== Drosophila melanogaster CG30279 GH11358p ==

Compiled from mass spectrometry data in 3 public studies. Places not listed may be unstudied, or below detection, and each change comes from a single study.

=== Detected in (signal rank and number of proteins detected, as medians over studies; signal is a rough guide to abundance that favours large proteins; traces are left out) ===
• prepupa | #3900 of 6900 (1 study)

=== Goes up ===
• salm knockdown vs wild type [indirect flight muscles of adult Drosophila melanogaster]: 2.9-fold (n=2)

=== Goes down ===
• P. entomophila infection (16 h) vs uninfected [dissected guts of adult female Drosophila melanogaster]: 2-fold (n=5)